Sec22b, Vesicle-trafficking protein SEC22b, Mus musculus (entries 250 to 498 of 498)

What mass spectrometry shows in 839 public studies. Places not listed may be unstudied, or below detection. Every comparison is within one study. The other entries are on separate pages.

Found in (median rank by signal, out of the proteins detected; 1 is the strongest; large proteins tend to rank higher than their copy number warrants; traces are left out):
  frontal cortex  no. 1300 of 4200 (3 studies, 800 to 1300)
  heart  no. 1200 of 3800 (30 studies, middle half 1100 to 1600)
  cornea  no. 660 of 1100 (1 study)
  cecum  no. 1300 of 4200 (1 study)
  glomeruli  no. 1900 of 9700 (1 study)
  aortic arch  no. 880 of 1900 (2 studies, 770 to 980)
  colon  no. 1200 of 3400 (11 studies, middle half 1000 to 1200)
  calvaria  no. 1300 of 4600 (1 study)
  lung endothelial cells  no. 600 of 900 (1 study)
  synovial fluid cells  no. 1100 of 3100 (1 study)
  glomerulus  no. 1300 of 4200 (5 studies, 820 to 1600)
  hypothalamus  no. 1300 of 3900 (9 studies, middle half 1000 to 1500)
  kidney glomerulus  no. 1900 of 8800 (1 study)
  cortical projection neurons  no. 760 of 1400 (1 study)
  pre-B cells  no. 1100 of 3000 (2 studies, 860 to 1300)
  lens  no. 1100 of 3100 (2 studies, 900 to 1300)
  T cells  no. 1400 of 5100 (4 studies, 1100 to 1500)
  cochlea  no. 720 of 1300 (1 study)
  Hoxb8-FL cells  no. 1000 of 2600 (1 study)
  skeletal muscle  no. 1200 of 3200 (14 studies, middle half 910 to 1400)
  retinal progenitor cells  no. 1400 of 4700 (1 study)
  skeletal muscle fibers  no. 890 of 1800 (1 study)
  cortical astrocytes  no. 1300 of 3900 (2 studies, 790 to 1800)
  kidney  no. 1500 of 5100 (26 studies, middle half 1400 to 1700)
  mesangial cells  no. 1200 of 3500 (1 study)
  flexor digitorum brevis muscle  no. 860 of 1700 (1 study)
  blood progenitor cells  no. 1900 of 8300 (1 study)
  reprogrammed hepatocytes  no. 1300 of 3800 (1 study)
  spinal cord  no. 1200 of 3300 (5 studies, 400 to 1600)
  leukemia stem cells  no. 1700 of 6100 (2 studies, 1300 to 2100)
  neuroblastoma tumor  no. 2000 of 8200 (2 studies, 1300 to 2600)
  BV-2 cells  no. 1700 of 6000 (5 studies, 820 to 2800)
  quadriceps muscle  no. 1200 of 3100 (3 studies, 870 to 1600)
  activated B cells  no. 1900 of 7800 (2 studies, 1700 to 2200)
  caudate putamen  no. 850 of 1500 (1 study)
  activated splenocytes  no. 1600 of 5000 (1 study)
  cardiomyocytes  no. 1700 of 5800 (2 studies, 1200 to 2200)
  forearm bone  no. 1800 of 6400 (1 study)
  embryonic stem cells  no. 1600 of 4900 (26 studies, middle half 1100 to 1800)
  hippocampal slice culture  no. 950 of 1800 (1 study)
  lung tumor-derived cells  no. 1000 of 2000 (1 study)
  lymph node T cells  no. 1900 of 7000 (1 study)
  nucleus accumbens  no. 980 of 1900 (3 studies, 720 to 1200)
  kidney medullary cells  no. 1500 of 4200 (1 study)
  right ventricle  no. 1600 of 4900 (3 studies, 1000 to 1800)
  muscle  no. 1400 of 3500 (2 studies, 1200 to 1600)
  gastruloids  no. 1600 of 5000 (1 study)
  kidney cortex  no. 970 of 1800 (1 study)
  preMegE bone marrow progenitors  no. 1500 of 4200 (1 study)
  motor cortex  no. 1100 of 2100 (1 study)
  tibialis anterior muscle  no. 1000 of 2000 (3 studies, 750 to 1100)
  left ventricle  no. 1600 of 4800 (5 studies, 1000 to 1700)
  primary hepatocytes  no. 1700 of 4900 (2 studies, 1200 to 2100)
  colon enterocytes  no. 920 of 1500 (1 study)
  neocortex  no. 1700 of 5100 (1 study)
  gastrocnemius muscle  no. 1300 of 3100 (6 studies, 580 to 1700)
  AML12 cells  no. 1500 of 4100 (3 studies, 1300 to 1600)
  neural progenitor cells  no. 1600 of 4600 (2 studies, 1500 to 1800)
  preCFU-E bone marrow progenitors  no. 1600 of 4400 (1 study)
  Hoxb8 progenitor cells  no. 1700 of 4800 (1 study)
  ventral mesencephalon  no. 940 of 1500 (1 study)
  embryo  no. 1800 of 5400 (2 studies, 1700 to 1900)
  monocytic MDSCs  no. 1100 of 1900 (1 study)
  triceps brachii muscle  no. 1100 of 2000 (1 study)
  bone marrow-derived dendritic cells (Mus musculus with Murine coronavirus)  no. 1300 of 2600 (1 study)
  head  no. 1900 of 5800 (1 study)
  femur  no. 2000 of 6200 (1 study)
  tendon  no. 1400 of 3000 (2 studies, 1300 to 1500)
  ML-1 cells  no. 2200 of 7000 (1 study)
  colon (Mus musculus with Citrobacter rodentium)  no. 1800 of 4700 (1 study)
  pelvis  no. 2100 of 6100 (1 study)
  colon absorptive progenitor cells  no. 1100 of 1600 (1 study)
  IMG microglial cells  no. 2400 of 7700 (2 studies, 2000 to 2700)
  Pfa1 cells  no. 1800 of 4100 (1 study)
  N9 microglia  no. 2200 of 6300 (1 study)
  reticulocytes  no. 1300 of 1900 (1 study)
  lens fiber cells  no. 1400 of 2300 (1 study)
  preosteoclasts  no. 2200 of 5600 (1 study)
  heart infarct border zone  no. 1600 of 2900 (1 study)
  medial prefrontal cortex  no. 1600 of 2400 (1 study)
  iKras PDAC cells  no. 2300 of 5100 (1 study)
  E0771 cells  no. 2600 of 6000 (1 study)
  muscle satellite cells  no. 1700 of 2700 (1 study)
  muscle-tendon junction  no. 2000 of 3400 (1 study)
  MH22a cells  no. 3000 of 6300 (1 study)
  midbrain  no. 2800 of 5100 (1 study)

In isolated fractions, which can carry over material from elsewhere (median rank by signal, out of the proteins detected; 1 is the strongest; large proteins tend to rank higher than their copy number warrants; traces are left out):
  bone marrow, membranes  no. 330 of 8500 (1 study)
  J774 macrophages, light membranes  no. 240 of 3100 (1 study)
  small intestinal epithelial cells, membranes  no. 380 of 6400 (1 study)
  brain microvessels, microvascular fragments  no. 460 of 9100 (1 study)
  mesothelial cells, membranes  no. 410 of 6000 (1 study)
  GT1-7 cells, mitochondria  no. 340 of 3400 (1 study)
  intestine, integral membranes  no. 270 of 1900 (1 study)
  retina, membranes  no. 330 of 2600 (2 studies, 240 to 420)
  embryonic fibroblasts, membranes  no. 400 of 3700 (1 study)
  brown adipocytes, mitochondria  no. 380 of 3200 (1 study)
  cerebellum, synaptic membranes  no. 390 of 3000 (1 study)
  lung, integral membranes  no. 340 of 2200 (1 study)
  urinary bladder, integral membranes  no. 320 of 1800 (1 study)
  tail tendon, soluble fraction  no. 390 of 2600 (1 study)
  spleen, integral membranes  no. 370 of 2200 (1 study)
  GT1-7 cells, light organelle pellet  no. 480 of 3500 (1 study)
  splenic dendritic cells, plasma membrane  no. 310 of 1400 (1 study)
  B16-F10 cells, protein aggregates  no. 310 of 1400 (1 study)
  bone marrow-derived macrophages, phagosomes  no. 390 of 2100 (1 study)
  forebrain, integral membranes  no. 400 of 1900 (1 study)
  gonadal white adipocytes, culture medium  no. 760 of 6900 (1 study)
  bone marrow-derived dendritic cells, phagosomes  no. 450 of 2300 (1 study)
  kidney, integral membranes  no. 390 of 1700 (1 study)
  testis, 80S ribosomes  no. 360 of 1400 (1 study)
  C2C12 cells, cytoplasm  no. 810 of 6900 (1 study)
  skeletal muscle, integral membranes  no. 320 of 1100 (1 study)
  cortical neuron soma, soma  no. 740 of 5800 (1 study)
  hippocampus, autophagic vesicles  no. 440 of 1800 (1 study)
  striatum, synaptic membranes  no. 560 of 3000 (1 study)
  hepatic stellate cells, membranes  no. 660 of 3900 (1 study)
  lung, nuclear extract  no. 910 of 7400 (1 study)
  Neuro-2a cells, soluble fraction  no. 380 of 1300 (1 study)
  intestinal organoids, mitochondria  no. 560 of 2700 (1 study)
  neocortex, polysomes  no. 480 of 2000 (1 study)
  striatum, synaptosomes  no. 960 of 7800 (1 study)
  retina outer nuclear layer, outer nuclear layer  no. 610 of 3200 (1 study)
  primary myoblasts, cytoplasm  no. 680 of 3800 (1 study)
  liver, post-nuclear supernatant  no. 680 of 3800 (1 study)
  hippocampus, synaptic membranes  no. 600 of 2900 (1 study)
  embryonic stem cells, nucleus  no. 920 of 6700 (1 study)
  prefrontal cortex, synaptic membranes  no. 630 of 3100 (1 study)
  brain, pericentric heterochromatin  no. 610 of 2800 (1 study)
  splenic dendritic cells, intracellular compartment  no. 440 of 1500 (1 study)
  cerebral cortex, synaptosomes  no. 930 of 6400 (2 studies, 900 to 950)
  E0771 LM2 cells, plasma membrane  no. 670 of 3300 (1 study)
  pluripotent stem cells, chromatin  no. 880 of 5600 (1 study)
  brain, membranes  no. 740 of 3900 (3 studies, 640 to 910)
  liver, nuclear extract  no. 1000 of 6500 (1 study)
  pancreas, soluble fraction  no. 800 of 4000 (1 study)
  heart, membranes  no. 790 of 3800 (2 studies, 730 to 850)
  kidney, nuclear extract  no. 1100 of 7200 (1 study)
  retina photoreceptor segments, photoreceptor segments  no. 730 of 3000 (1 study)
  skeletal muscle, soluble fraction  no. 740 of 3100 (1 study)
  inferior colliculus, synaptosome-enriched P2 fraction  no. 930 of 4700 (1 study)
  liver, cytoplasm  no. 1100 of 6600 (1 study)
  RAW264.7 cells, phagosomes  no. 730 of 2800 (1 study)
  liver, mitochondria  no. 730 of 2700 (1 study)
  cerebral cortex, cytosol  no. 1300 of 8200 (1 study)
  frontal cortex, synaptosomes  no. 820 of 3100 (1 study)
  heart, decellularized extracellular matrix  no. 760 of 2600 (1 study)
  hippocampus, synaptosomes  no. 1100 of 4800 (5 studies, 510 to 1500)
  liver, membranes  no. 930 of 3500 (1 study)
  brain, nucleus  no. 880 of 3100 (1 study)
  brown adipose tissue, mitochondria  no. 1100 of 4300 (1 study)
  hippocampus, cytosol  no. 1400 of 7800 (1 study)
  embryonic stem cells, nuclear extract  no. 1000 of 3800 (1 study)
  heart left ventricle, soluble fraction  no. 1100 of 3800 (1 study)
  small intestinal epithelial cells, cytosol  no. 1300 of 4900 (1 study)
  stem cells, chromatin  no. 1200 of 4300 (1 study)
  cerebral cortex, synaptoneurosomes  no. 1800 of 8600 (1 study)
  C2C12 cells, nucleus  no. 1600 of 5800 (1 study)

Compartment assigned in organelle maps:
  endoplasmic reticulum and golgi apparatus  E14TG2a cells
  endoplasmic reticulum  cortical neurons

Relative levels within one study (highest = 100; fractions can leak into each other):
  right atrium 100, left atrium 80, left ventricle 42, right ventricle 33
  brain 100, liver 97, kidney 48
  lung 100, kidney 74, spleen 47, thymus 40
  4-cell embryo 100, late 2-cell embryo 93, MII oocytes 89, late 1-cell embryo 89, down to blastocyst 36
  microglia 100, cultured microglia 88, BV-2 cells 44
  gonadal adipose tissue 100, lung 95, brain 93, subcutaneous white adipose tissue 90, down to heart 30
  dorsal spinal cord 100, dorsal root ganglion 84, sciatic nerve 66, paw skin 44
  fractions of neural stem cells: nucleus 100, whole 84, cytosol 22
  fractions of 4T1 cells: 2800 g pellet 100, large extracellular vesicles 83, motile vesicles 81, blebbisomes 66, down to small extracellular vesicles 44

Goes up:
  angiotensin II infusion vs saline — aorta segments of adult male Ldlr-/- mice — 1.9-fold (n=48)
  Compound 27 Elovl1 inhibitor (5 days) vs vehicle — cytoplasmic fraction of bone marrow cells from INR leukemic mice co-cultured with bone marrow endothelial cells — 1.6-fold (n=3)
  cold (6 °C) for 7 days vs thermoneutrality (30 °C) — crude mitochondrial fraction from brown adipose tissue of adult mice — 1.8-fold (n=3)
  Beng50 vs untreated, wild-type cells — cultured mouse cells with wild-type ZNG1 — 1.5-fold (n=4)
  CYLD-deficient vs wild-type, day 3 of reprogramming — mouse embryonic fibroblasts and early iPSC colonies during reprogramming with Yamanaka factors — 1.7-fold (n=3)
  Rbm20-R636Q homozygous (DCM) vs wild type, both given PBS — hearts of mice — 1.3-fold (n=4)
  day 4 neutrophils vs day 0 progenitors, control cells — neutrophils differentiated from mouse Hoxb8 cells for 4 days vs mouse Hoxb8 cell-derived progenitors, before differentiation — 2.1-fold (n=3)
  DEN-induced tumor vs saline-treated liver — mitochondria isolated from liver of adult C3H/HeJ mice — 3.3-fold (n=8)
  DEN-induced tumor vs nontumor tissue of DEN-treated mice — mitochondria isolated from liver of adult C3H/HeJ mice — 5.3-fold (n=9)
  hepatocyte Tsc1 knockout with RagA GTP vs wild type — livers of adult female mice after 24 h fasting — 1.3-fold (n=4)
  high-fat diet with ethanol in drinking water vs untreated — peptidisc membrane protein library from liver of mice — 2.2-fold (n=3)
  hepatocyte-specific Atg7 knockout vs control — cytoplasmic fraction of livers from 3-month-old C57BL/6 mice — 1.7-fold
  hepatocyte Atg7 knockout with p62 S351A vs control — cytoplasmic fraction of livers from 3-month-old C57BL/6 mice — 1.7-fold
  hepatocyte Atg7 knockout with p62 T352A vs control — cytoplasmic fraction of livers from 3-month-old C57BL/6 mice — 1.8-fold
  alectinib vs DMSO — mouse lung tumor-derived cells expressing Eml4-Alk variant 1 — 4.8-fold (n=4)
  brigatinib vs DMSO — mouse lung tumor-derived cells expressing Eml4-Alk variant 1 — 4.6-fold (n=4)
  lorlatinib vs DMSO — mouse lung tumor-derived cells expressing Eml4-Alk variant 1 — 6-fold (n=4)
  postnatal day 15 vs day 10 — oocytes isolated from mouse ovaries — 1.6-fold (n=6)
  beta-cell Atg7 knockout vs littermate control — islets of Langerhans from young adult mice — 1.8-fold (n=3)
  zygotene vs leptotene spermatocytes — sorted male germ cells from mouse testis — 1.9-fold (n=3)

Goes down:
  anti-IgM + IL-4 (40 h) vs naive — B cells purified from lymph nodes of adult C57BL/6 mice — 1.7-fold (n=3)
  blastocyst vs full-grown oocyte — blastocysts from C57BL/6J female x PWK/PhJ male mice, cultured in vitro from 8-cell embryos vs full-grown oocytes of C57BL/6J female mice — 1.7-fold (n=2)
  CD3/CD28 stimulation for 48 h vs not stimulated, Foxk1 knockout — CD8+ T cells from wild-type mice — 2-fold (n=4)
  day 3 vs day 0 of reprogramming, wild-type — mouse embryonic fibroblasts and early iPSC colonies during reprogramming with Yamanaka factors — 2-fold (n=3)
  day 3 vs day 0 of reprogramming, CYLD-deficient — mouse embryonic fibroblasts and early iPSC colonies during reprogramming with Yamanaka factors — 2.1-fold (n=3)
  medium from Atg7 knockout adipocytes vs medium from wild type adipocytes, both on high-fat diet — medium conditioned for 24 h by gonadal white adipose tissue adipocytes from high-fat-diet-fed mice — 1.8-fold (n=4)
  type 2 diabetes (DMSO vehicle) vs healthy control — hippocampus of adult mice — 1.5-fold (n=4)
  morula vs 8-cell embryo — mouse oocytes and pre-implantation embryos, zona pellucida removed — 1.9-fold (n=2)

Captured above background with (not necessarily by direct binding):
  astrocyte TurboID pull-down vs tdTomato control pull-down, both PBS-injected — streptavidin pull-downs of biotinylated proteins from cortex of adult mice with astrocyte-specific AAV expression — 3-fold (n=3)
  astrocyte TurboID pull-down vs tdTomato control pull-down, both LPS-injected — streptavidin pull-downs of biotinylated proteins from cortex of adult mice with astrocyte-specific AAV expression — 4.7-fold (n=3)
  FZD4-BioID pull-down vs GFP-BioID pull-down — streptavidin pull-downs of V5-FZD4-BioID from mouse bEnd.3 brain endothelial cells vs streptavidin pull-downs of GFP-BioID from mouse bEnd.3 brain endothelial cells — 2.7-fold (n=2)
  doxycycline-induced V2 complementation vs no doxycycline — BiCAP GFP-trap pull-downs of FAM134B1-Venus fragment complexes from C2C12 myotubes — 2.7-fold (n=4)
  FAM134B1/FAM134B2 complex pull-down vs uninduced control — BiCAP GFP-trap pull-downs of FAM134B1-Venus fragment complexes from C2C12 myotubes — 5.2-fold (n=4)
  CD5-OST pull-down vs wild-type control pull-down, not stimulated — Strep-Tactin pull-downs from short-term expanded primary CD4+ T cells of mice — 6.5-fold (n=3)
  CD5-OST pull-down vs wild-type control pull-down, anti-CD3 and anti-CD4 stimulation for 30 s — Strep-Tactin pull-downs from short-term expanded primary CD4+ T cells of mice — 8.1-fold (n=3)
  CD5-OST pull-down vs wild-type control pull-down, anti-CD3 and anti-CD4 stimulation for 120 s — Strep-Tactin pull-downs from short-term expanded primary CD4+ T cells of mice — 4.7-fold (n=3)
  CD5-OST pull-down vs wild-type control pull-down, anti-CD3 and anti-CD4 stimulation for 300 s — Strep-Tactin pull-downs from short-term expanded primary CD4+ T cells of mice — 3.7-fold (n=3)
  biotin added vs no biotin, after yeast cell uptake — streptavidin pull-downs from mouse MuTuDC dendritic cells expressing TurboID-IRAP — 2-fold (n=4)
  Pdzd8-3xHA knock-in pull-down vs wild-type (untagged) pull-down — anti-HA pull-downs from neocortex of postnatal day 10 mice — 9.6-fold (n=3)
  neurofascin-155-TurboID proximity labelling vs no-TurboID control — streptavidin pull-downs from sternocleidomastoid muscle of biotin-injected mice — quantified only in Nfasc-TurboID (n=2)

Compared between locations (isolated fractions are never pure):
  MoVes vs small EVs — extracellular vesicles from mouse 4T1 breast cancer cells — 1.9-fold higher (n=3)
  secretory progenitors and deep crypt secretory cells vs stem cells — Mus musculus — 1.9-fold higher (n=3)
  heart vs skeletal muscle — Mus musculus — 1.4-fold higher (n=4)
  kidney vs brain — Mus musculus — 2.1-fold lower (n=2)
  kidney vs liver, ZT7 — Mus musculus nuclear extract — 2-fold lower (n=3)
  left atrium vs left ventricle — heart tissue of mice — 1.9-fold higher (n=3)
  nucleus vs cytosol — mouse neural stem cells — 3.9-fold higher (n=4)
  right atrium vs right ventricle — heart tissue of mice — 2.9-fold higher (n=3)
  epithelial cell-enriched fraction vs whole jejunum tissue — Mus musculus — 1.6-fold higher (n=9)
  TIS vs parental cell lysate — Mus musculus T-cell blasts — 3.3-fold lower (n=3)
  exosomes vs parental cell lysate — Mus musculus T-cell blasts — 2-fold higher (n=3)
  exosomes vs parental cell lysate — Mus musculus T-cell blasts — 3.3-fold lower (n=3)
  tendon vs central muscle — soleus muscle of mice, dissected into parts — 3.6-fold higher (n=4)
  tendon vs muscle-tendon junction — soleus muscle of mice, dissected into parts — 2.1-fold higher (n=4)

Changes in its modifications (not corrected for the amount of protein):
  S137 phosphorylation (O08547): BCNU and auranofin (2 h) vs untreated, both stimulated with insulin — 3T3-L1 adipocytes differentiated in culture from fibroblasts — 1.6-fold higher (n=4)
  S137 phosphorylation (O08547): insulin stimulation vs no insulin, both untreated — 3T3-L1 adipocytes differentiated in culture from fibroblasts — 1.8-fold lower (n=4)
  S137 phosphorylation (O08547): insulin (100 nM, 10 min) vs no insulin, in dexamethasone-treated cells — mouse 3T3-L1 adipocytes differentiated in culture — 1.8-fold lower (n=4)
  S137 phosphorylation (O08547): insulin (100 nM, 10 min) vs no insulin, in MPQ-treated cells — mouse 3T3-L1 adipocytes differentiated in culture — 2.1-fold lower (n=4)
  S137 phosphorylation (O08547): chronic insulin vs untreated, both insulin-stimulated — mouse 3T3-L1 adipocytes differentiated in culture — 2.3-fold lower (n=4)
  S137 phosphorylation (O08547): JAK2 V617F vs wild-type JAK2, both untreated — mouse Ba/F3 pro-B cells expressing JAK2 — 1.9-fold higher (n=4)
  S137 phosphorylation (O08547): 72 h of epiblast-like cell induction vs untreated — mouse embryonic stem cells (E14TG2a) differentiated towards epiblast-like cells — quantified only in 0 min (n=4)
  S137 phosphorylation (O08547): etoposide (0.5 µM, 4 h) vs untreated — mouse embryonic stem cells grown in SILAC medium — 1.7-fold higher (n=2)
  S137 phosphorylation (O08547): 4OHT induction of cRAF-ErT2 (2 h) vs non-induced, both with DMSO — Erk1-knockout, Erk2-null mouse embryonic stem cells expressing analogue-sensitive Erk2 Q103A and inducible cRAF-ErT2 — 1.9-fold higher (n=3)
  S137 phosphorylation (O08547): 1-NM-PP1 vs DMSO pretreatment, both with 4OHT induction — Erk1-knockout, Erk2-null mouse embryonic stem cells expressing analogue-sensitive Erk2 Q103A and inducible cRAF-ErT2 — 1.7-fold lower (n=3)
  S137 phosphorylation (O08547): ErbB2 knock-in with ERRα knockout vs wild type — hearts of 15-week-old male FVB mice — 2.3-fold higher (n=5)
  S137 phosphorylation (O08547): long-acting glucagon analogue vs vehicle, chow diet — liver of mice — 3.8-fold higher (n=4)
  S137 phosphorylation (O08547): 450 mOsm/l medium vs 350 mOsm/l control, both at 37 °C — quiescent primary lung fibroblasts from mice, grown to confluence in culture — 2-fold higher (n=2)
  S137 phosphorylation (O08547): compound 258 (2 h) vs vehicle (2 h) — muscle bundles of mice — 4-fold higher (n=5)
  S137 phosphorylation (O08547): compound 258 (30 min) vs vehicle (30 min) — muscle bundles of mice — 3.2-fold higher (n=5)
  S137 phosphorylation (O08547): short stimulation vs unstimulated, Taok3 kinase-dead knock-in — FACS-sorted naive CD8+ T cells from spleen of mice — 4-fold lower (n=3)
  S137 phosphorylation (O08547): BVD-523 vs no inhibitor, Erk1 R84S, day 3 — mouse NIH3T3 cell clones stably expressing human Erk1 — 2.7-fold lower (n=3)
  S137 phosphorylation (O08547): norepinephrine (30 min) vs untreated — isolated pancreatic islets of mice — 2.3-fold lower (n=3)
  S168 phosphorylation (O08547): dexamethasone vs untreated, both unstimulated — mouse 3T3-L1 adipocytes differentiated in culture — 9.8-fold higher (n=4)
  S168 phosphorylation (O08547): antimycin A vs untreated, both unstimulated — mouse 3T3-L1 adipocytes differentiated in culture — 18-fold higher (n=4)
  S174 phosphorylation (O08547): human ULK1 re-expression vs vector control, both starved in HBSS — ULK1/ULK2 double knockout mouse embryonic fibroblasts — 10-fold higher (n=5)
  S175 phosphorylation (O08547): TNF vs untreated, both insulin-stimulated — mouse 3T3-L1 adipocytes differentiated in culture — 6.2-fold higher (n=4)
  S175 phosphorylation (O08547): TNF vs untreated, both unstimulated — mouse 3T3-L1 adipocytes differentiated in culture — 6.1-fold higher (n=4)
  S175 phosphorylation (O08547): EPO vs untreated, wild-type JAK2 — mouse Ba/F3 pro-B cells expressing JAK2 — 1.6-fold higher (n=4)
  S175 phosphorylation (O08547): Ybx1 shRNA knockdown vs non-targeting shRNA — mouse Ba/F3 pro-B cells expressing JAK2 V617F — 3-fold lower (n=4)
  S175 phosphorylation (O08547): human ULK1 re-expression vs vector control, both starved in HBSS — ULK1/ULK2 double knockout mouse embryonic fibroblasts — 5.2-fold higher (n=5)
  S177 phosphorylation (O08547): high KCl (56 mM, 5 min) vs low KCl (5.6 mM, 5 min) — cultured hippocampal neurons from mouse embryos (DIV21) — 2.3-fold higher (n=4)